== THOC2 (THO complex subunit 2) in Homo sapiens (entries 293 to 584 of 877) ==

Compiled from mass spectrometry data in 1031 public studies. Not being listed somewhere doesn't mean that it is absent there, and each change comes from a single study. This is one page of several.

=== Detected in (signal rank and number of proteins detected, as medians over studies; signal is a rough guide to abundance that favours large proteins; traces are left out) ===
WM239A cells; #2000 of 7200 (1 study)
double-positive cells; #1800 of 5800 (1 study)
SCC-25 cells; #1300 of 3300 (1 study)
HepG2 cells; #1800 of 5800 (21 studies, middle half 1400 to 2000)
LP-1 cells; #2100 of 8100 (1 study)
22Rv1 cells; #1800 of 5600 (6 studies, 790 to 2300)
HPB-ALL cells; #1300 of 3200 (1 study)
DU145 cells; #1900 of 6200 (2 studies, 1400 to 2300)
A431 cells; #2100 of 7900 (3 studies, 1100 to 2500)
iPSC-derived myoblasts; #1800 of 5700 (1 study)
astrocytes; #1800 of 5600 (1 study)
NLF cells; #1400 of 3600 (1 study)
astrocytes (Homo sapiens with Severe acute respiratory syndrome coronavirus 2); #1800 of 5600 (1 study)
PC-3 cells; #1900 of 6000 (8 studies, middle half 1600 to 2100)
MDA-MB-231 cells; #1700 of 4900 (31 studies, middle half 1200 to 2300)
THP-1 macrophages; #1800 of 5200 (6 studies, 1100 to 2900)
MM.1S cells; #1800 of 5600 (8 studies, middle half 1100 to 2000)
SK-MEL-28 cells; #2500 of 11000 (1 study)
KM12SM cells; #2000 of 6700 (1 study)
iPSC-derived cardiomyocytes; #1900 of 6100 (6 studies, 1500 to 2900)
AC16 cells; #2000 of 6500 (2 studies, 1900 to 2000)
LUHMES cells; #1700 of 4700 (2 studies, 1200 to 2200)
H4 cells; #1800 of 5100 (1 study)
JHOC-5 cells; #2100 of 6900 (2 studies, 1700 to 2500)
pleura; #1900 of 5500 (1 study)
intermediate monocytes; #1600 of 4100 (1 study)
MRC-5 cells; #1700 of 4700 (2 studies, 1600 to 1900)
cerebral organoids; #2000 of 6100 (6 studies, 1200 to 2600)
A1847 cells; #1700 of 4400 (1 study)
iPSC-derived microglia; #2100 of 6700 (2 studies, 1500 to 2600)
143B cells; #1700 of 4500 (1 study)
Huh-7 Lunet cells; #1300 of 2700 (1 study)
kidney tubulointerstitium; #2100 of 6800 (1 study)
NCI-H1975 cells; #1900 of 5500 (2 studies, 1700 to 2000)
MelJuSo cells; #1800 of 5000 (2 studies, 1200 to 2400)
low-density neutrophils; #1400 of 3200 (1 study)
C1R cells; #1200 of 2200 (1 study)
BLM cells; #2200 of 7700 (1 study)
UPMD2 cells; #1400 of 3200 (1 study)
CCRF-CEM cells; #1500 of 3600 (1 study)
HUVEC-CS cells; #2000 of 5900 (1 study)
Patu-T cells; #1300 of 2800 (1 study)
SW1990 cells; #2200 of 7000 (1 study)
CaOV3 cells; #1800 of 5000 (1 study)
QBI-293 cells; #2200 of 7000 (1 study)
lung adenocarcinoma cells; #2200 of 7100 (2 studies, 1100 to 3200)
HCT116 cells; #1900 of 5400 (31 studies, middle half 1400 to 2200)
SUIT-2 cells; #1200 of 2100 (1 study)
Hs 578T cells; #2000 of 5600 (2 studies, 1700 to 2200)
Hs 766T cells; #1200 of 2100 (1 study)
pericytes; #2100 of 6500 (1 study)
MFM223 and MDA-MB-231 cells; #2200 of 6900 (1 study)
granulosa cells; #1900 of 5200 (2 studies, 1700 to 2100)
OCI cells; #1400 of 2900 (1 study)
SK-BR-3 cells; #2000 of 5700 (2 studies, 630 to 3400)
EBC-1 cells; #2200 of 7100 (1 study)
ovarian tumor; #2300 of 7300 (3 studies, 2300 to 2400)
RD cells (Homo sapiens with Enterovirus A71); #1400 of 2600 (1 study)
NBL-S cells; #1700 of 3900 (1 study)
T cells; #1700 of 4000 (5 studies, 1600 to 2600)
OV81.2 cells; #2300 of 7200 (1 study)
MNT-1 cells; #2000 of 5800 (2 studies, 1500 to 2500)
ARPE-19 cells; #2200 of 6600 (2 studies, 1200 to 3200)
1321N1 cells; #2800 of 11000 (1 study)
U251 cells; #2000 of 5400 (3 studies, 1700 to 2100)
AC16 cells (Homo sapiens with Severe acute respiratory syndrome coronavirus 2); #1800 of 4400 (1 study)
A549 cells (Homo sapiens with Severe acute respiratory syndrome coronavirus 2); #1700 of 4100 (4 studies, 1300 to 2300)
SK-HEP-1 cells; #1600 of 3600 (1 study)
SaOS-2 cells; #2300 of 7000 (1 study)
induced neurons; #2200 of 6700 (4 studies, 320 to 2200)
MOLT-16 cells; #1600 of 3400 (1 study)
A375R cells; #2100 of 5600 (1 study)
enteroids; #2200 of 6300 (1 study)
colon cancer cells; #2100 of 6100 (1 study)
transplanted colon organoids; #1900 of 4700 (1 study)
SK-MEL-239 cells; #1900 of 4700 (1 study)
iPSC-derived endothelial cells; #2200 of 6700 (1 study)
lymphoblastoid cells; #1600 of 3600 (2 studies, 1400 to 1900)
LS174T cells; #1900 of 4700 (2 studies, 1800 to 1900)
iPSC-derived podocytes; #1600 of 3400 (1 study)
SK-N-BE(2) cells; #2200 of 6600 (2 studies, 980 to 3500)
HPNE cells; #1900 of 4900 (1 study)
SK-MEL-2 cells; #2200 of 6600 (1 study)
PEER cells; #1600 of 3400 (1 study)
IGROV1 cells; #2000 of 5200 (1 study)
SKOV3-IP1 cells; #2200 of 6300 (1 study)
OMM2.3 cells; #1600 of 3300 (1 study)
mobilized peripheral blood CD34+ cells; #2500 of 8300 (1 study)
N/TERT keratinocytes; #1900 of 4700 (1 study)
Huh7 xenograft tumor (Homo sapiens with Mus musculus); #1900 of 4400 (1 study)
ACH-3P cells; #1400 of 2600 (1 study)
pluripotent stem cell-derived neurons; #1800 of 4100 (1 study)
umbilical vein endothelial cells; #2200 of 5900 (3 studies, 2100 to 2800)
HSB-2 cells; #1600 of 3300 (1 study)
DLD-1 cells; #1800 of 3800 (9 studies, middle half 1500 to 1900)
ES-2 cells; #2000 of 4800 (1 study)
iPSC-derived cardiomyocyte differentiation culture; #1900 of 4400 (1 study)
NCI-H1650 cells; #1600 of 3300 (1 study)
SQ20B cells; #1600 of 3200 (1 study)
PNT1A cells; #2100 of 5300 (1 study)
melanoma; #2500 of 7400 (2 studies, 2000 to 2900)
DKFZ-BT66 cells; #2200 of 5700 (1 study)
ChiPS4 cells; #1800 of 3900 (1 study)
MDA-MB-435 cells; #1300 of 2000 (1 study)
leukemic stem/progenitor cells; #2600 of 7800 (1 study)
pericytes (Homo sapiens with Human immunodeficiency virus 1 with Severe acute respiratory syndrome coronavirus 2); #2300 of 6500 (1 study)
pericytes (Homo sapiens with Severe acute respiratory syndrome coronavirus 2); #2300 of 6500 (1 study)
LOUCY cells; #1800 of 3600 (1 study)
HUVEC; #2300 of 6500 (5 studies, 2200 to 2900)
brain endothelial cells; #2700 of 8500 (1 study)
UPMM3 cells; #1700 of 3200 (1 study)
pluripotent stem cells; #2200 of 5600 (1 study)
CHP-212 cells; #1300 of 1900 (1 study)
telencephalic organoids; #2300 of 5900 (1 study)
KARPAS-45 cells; #1700 of 3400 (1 study)
breast; #2400 of 6600 (2 studies, 1200 to 3600)
intestinal epithelial cell monolayers; #2200 of 5500 (1 study)
pancreatic islets; #2200 of 5800 (2 studies, 1200 to 3300)
patient-derived tumoroids; #2400 of 6600 (1 study)
SUP-T1 cells; #1700 of 3100 (1 study)
iPSC-derived astrocytes; #2500 of 6800 (4 studies, 1100 to 4000)
aortic endothelial cells; #2800 of 8600 (1 study)
H4 neuroglioma cells; #1800 of 3500 (1 study)
pancreas; #2400 of 6300 (2 studies, 2200 to 2600)
SK-MEL-147 cells; #2700 of 8000 (1 study)
mammary epithelial and breast cancer cell lines; #2000 of 4300 (1 study)
HFF-1 cells (Homo sapiens with Human betaherpesvirus 5); #2200 of 5100 (1 study)
Caki-1 cells; #1800 of 3400 (1 study)
A431/CCKBR cells; #1800 of 3500 (1 study)
ventricular zone; #1600 of 2600 (1 study)
stem cell-derived islets; #2100 of 4700 (1 study)
QH cells; #1800 of 3500 (1 study)
pancreatic duct-like organoids; #2200 of 5200 (2 studies, 1700 to 2700)
BE(2)-C cells; #2300 of 5400 (2 studies, 2200 to 2400)
LPS141 cells; #2500 of 6600 (1 study)
KM12C cells; #2600 of 6800 (1 study)
CuFi-5 cells; #1900 of 3700 (1 study)
JSQ-3 cells; #1800 of 3300 (1 study)
KMS-34 cells; #2100 of 4700 (1 study)
monocytes (Homo sapiens with Zika virus); #1700 of 2800 (1 study)
umbilical cord blood; #1500 of 2200 (1 study)
endothelial cells; #2100 of 4300 (1 study)
SNU-387 cells; #2500 of 6300 (2 studies, 1500 to 3500)
OVSAHO cells; #2200 of 5000 (1 study)
AML cells; #2400 of 5800 (4 studies, 420 to 3400)
SW48 cells; #1800 of 3400 (1 study)
bone marrow plasma cells; #2200 of 4900 (2 studies, 2000 to 2500)
kidney endothelial cells; #2900 of 8500 (1 study)
metastatic pancreatic ductal adenocarcinoma tumor; #2700 of 7000 (1 study)
LGG275 astrocytoma cells; #2300 of 5300 (1 study)
HepAD38 cells; #2100 of 4400 (1 study)
bladder cancer cell lines; #2200 of 4900 (1 study)
UMRC-2 cells; #1600 of 2400 (1 study)
H9 embryonic stem cells; #2200 of 4600 (1 study)
HFFF-TERT fibroblasts (Homo sapiens with human cytomegalovirus); #2400 of 5800 (1 study)
HK-2 cells; #2200 of 4600 (2 studies, 2000 to 2400)
esophagus; #2500 of 5800 (3 studies, 860 to 3700)
endothelial colony forming cells; #2900 of 8300 (1 study)
SCC13 cells; #2100 of 4400 (1 study)
colorectal tumor; #2900 of 8000 (2 studies, 1300 to 4500)
UPMM2 cells; #1800 of 3000 (1 study)
epithelial cells; #1800 of 2900 (1 study)
lung endothelial cells; #3000 of 8500 (1 study)
A549-ACE2 cells (Homo sapiens with Severe acute respiratory syndrome-related coronavirus); #2500 of 5700 (1 study)
breast cell lines; #1600 of 2300 (1 study)
articular chondrocytes; #2800 of 7200 (1 study)
cardiac organoids; #2400 of 5100 (2 studies, 1700 to 3100)
CD3+ T cells; #1900 of 3100 (1 study)
HFF-1 cells; #2500 of 5400 (3 studies, 2200 to 2500)
CD8+ T cells; #1700 of 2600 (1 study)
cholangiocytes; #2900 of 7500 (1 study)
iPSC-derived neurons; #2700 of 6600 (5 studies, 1200 to 3000)
C3A cells; #2000 of 3400 (1 study)
iPSC-derived cortical neurons; #2500 of 5500 (2 studies, 2000 to 3100)
lung; #2600 of 5800 (5 studies, 1800 to 3600)
kidney organoids; #2200 of 4200 (1 study)
3D bone model; #2000 of 3300 (1 study)
BJ-5ta cells; #2700 of 6400 (1 study)
cortical plate; #1700 of 2600 (1 study)
neuroblastoma cells; #2100 of 3800 (1 study)
NT2-D1 cells; #2400 of 4800 (1 study)
glioblastoma stem cells; #1900 of 2900 (2 studies, 1500 to 2200)
SK-N-BE(2)-C cells; #2400 of 4700 (1 study)
placenta barrier model; #2900 of 7000 (1 study)
451Lu cells; #2200 of 4000 (1 study)
limbal epithelial stem cells; #2200 of 4100 (1 study)
trophoblast stem cells; #2500 of 5200 (2 studies, 2200 to 2800)
HCC1937 cells; #2200 of 4100 (1 study)
dentate gyrus; #2400 of 4900 (1 study)
DKFZ-BT40 cells; #2600 of 5600 (1 study)
ALL-SIL cells; #2000 of 3300 (1 study)
kidney; #2500 of 5200 (2 studies, 2100 to 2900)
cardiac endothelial cells; #3200 of 8400 (1 study)
dermal fibroblasts; #2700 of 5900 (5 studies, 1700 to 3500)
exocrine pancreas parenchyma; #2700 of 5900 (1 study)
WPMY-1 cells; #1900 of 3100 (1 study)
skin; #2400 of 4800 (3 studies, 2000 to 3000)
SK-OV-3 cells; #2500 of 4900 (2 studies, 2100 to 2800)
endometrium; #2200 of 4000 (1 study)
lung tumor; #2700 of 5700 (4 studies, 1400 to 4800)
NCI-H838 cells; #2000 of 3100 (1 study)
gingival fibroblasts (Homo sapiens with Human alphaherpesvirus 1); #2600 of 5200 (1 study)
placental villi (Homo sapiens with Zika virus); #2000 of 3200 (1 study)
LN-229 cells; #1900 of 2900 (1 study)
skin fibroblasts; #2700 of 5700 (3 studies, 1900 to 5500)
RPTEC/TERT1 cells; #2300 of 4000 (1 study)
coronary artery smooth muscle cells; #2300 of 4000 (1 study)
monocyte-derived macrophages; #2700 of 5800 (4 studies, 2300 to 3100)
conventional CD4+ T cells; #2000 of 3000 (1 study)
Expi293F cells; #2100 of 3400 (1 study)
patient-derived glioblastoma cells; #2300 of 4100 (1 study)
blood neutrophils; #2500 of 4800 (2 studies, 2000 to 3000)
breast tumor; #2500 of 4700 (4 studies, 1900 to 3400)
hematopoietic stem cells; #2100 of 3500 (1 study)
pelvis; #2700 of 5400 (1 study)
hepatic stellate cells; #2900 of 6400 (1 study)
placental villi; #2100 of 3200 (1 study)
liver endothelial cells; #3400 of 8400 (1 study)
frontal lobe; #2000 of 3000 (1 study)
NCI-H2030 cells; #2800 of 5600 (2 studies, 2500 to 3000)
diffuse intrinsic pontine glioma cells; #2300 of 3800 (1 study)
coronary artery endothelial cells; #2600 of 4800 (1 study)
HLE-B3 cells; #2500 of 4600 (1 study)
ovarian carcinoma; #2500 of 4400 (1 study)
liver spheroids; #2900 of 5900 (1 study)
spleen; #2100 of 3200 (1 study)
hepatocytes; #2700 of 5200 (1 study)
pancreatic stellate cells; #2400 of 4200 (1 study)
induced regulatory T cells; #2200 of 3500 (1 study)
cultured adipocytes; #2900 of 6000 (1 study)
H1975 cells; #2100 of 3000 (1 study)
activated CD4+ T cells; #2200 of 3400 (1 study)
dermal lymphatic endothelial cells; #2600 of 4600 (1 study)
colon mucosa; #2600 of 4600 (2 studies, 2400 to 2700)
neutrophils; #2100 of 3000 (1 study)
EGI-1 cells; #2900 of 5800 (1 study)
imBMEP-A cells; #2300 of 3500 (1 study)
brain microvascular endothelial cells; #2700 of 5100 (4 studies, 2700 to 2900)
SCC61 cells; #2200 of 3300 (1 study)
blood outgrowth endothelial cells; #3500 of 8300 (1 study)
KURAMOCHI cells; #2800 of 5100 (1 study)
CD4+ CAR-T cells; #2800 of 5100 (1 study)
vertebra; #2900 of 5700 (1 study)
cortical organoids; #2700 of 4900 (4 studies, 2200 to 3000)
pelvis bone marrow; #2900 of 5500 (1 study)
luminal progenitor cells; #3000 of 5800 (1 study)
adrenal gland; #3200 of 6900 (2 studies, 3000 to 3500)
liver metastasis; #3300 of 7000 (1 study)
AGS cells; #2900 of 5300 (3 studies, 1400 to 3000)
brain organoids (Homo sapiens with Oropouche virus); #2800 of 5200 (1 study)
exocrine pancreas; #3000 of 5800 (2 studies, 2600 to 3400)
SeAx cells; #2300 of 3500 (1 study)
monocytes; #2300 of 3400 (2 studies, 1900 to 2700)
liver; #2800 of 5200 (6 studies, 2500 to 4600)
low-grade serous ovarian carcinoma cell lines; #3000 of 5500 (1 study)
BeWo b30 cells; #2500 of 4000 (1 study)
synovial membrane; #3300 of 7000 (1 study)
choroid plexus organoids; #3200 of 6300 (1 study)
colon; #2700 of 4400 (3 studies, 2300 to 3200)
prostate cancer organoids; #3400 of 7100 (1 study)
MD55A3 cells; #3500 of 7700 (1 study)
MDA-MB-415 cells; #2600 of 4000 (1 study)
keratinocytes; #2800 of 4600 (2 studies, 2300 to 3200)
vertebra bone marrow; #3000 of 5400 (1 study)
VL-17A cells; #3200 of 6100 (1 study)
KGN cells; #2800 of 4600 (2 studies, 2300 to 3300)
intestinal organoid monolayers (Homo sapiens with microbial community); #3300 of 6300 (1 study)
iPSC-derived macrophages; #3000 of 5300 (3 studies, 2200 to 3300)
myotubes; #2900 of 4800 (1 study)
nasal epithelium ALI culture (Homo sapiens with Severe acute respiratory syndrome coronavirus 2); #2800 of 4300 (1 study)
RCC4 cells; #3400 of 6300 (1 study)
NCI-H292 cells; #3300 of 6000 (1 study)
HBEC3-KT cells; #2900 of 4600 (1 study)
SK-N-SH cells (Homo sapiens with Severe acute respiratory syndrome coronavirus 2); #2900 of 4600 (1 study)
macrophages; #2600 of 3900 (1 study)
nasal epithelium ALI culture; #2800 of 4300 (1 study)
skull; #3000 of 5100 (1 study)
skin-derived mast cells; #2700 of 4100 (1 study)
HEK293A cells; #2800 of 4400 (1 study)
MUTZ-3 cells; #2800 of 4200 (1 study)
stem cell-derived cardiomyocyte aggregates; #2700 of 4000 (1 study)
skin organoid epidermis; #3600 of 7100 (1 study)
blastocyst; #3300 of 5800 (1 study)
HFF cells infected with parasites (Toxoplasma gondii with Homo sapiens); #2700 of 4000 (1 study)
monocyte-derived mature dendritic cells (Homo sapiens with Human alphaherpesvirus 1); #2700 of 3900 (1 study)
iPSC-derived midbrain progenitor cells; #3500 of 6700 (1 study)
skull bone marrow; #2900 of 4300 (1 study)
lung microvascular endothelial cells; #3000 of 4600 (1 study)
thoracic aorta; #3700 of 6800 (1 study)
OKF6/TERT1 cells; #2900 of 4100 (1 study)
bone marrow mesenchymal stromal cells; #3500 of 5800 (1 study)
induced hepatocytes; #3500 of 5900 (1 study)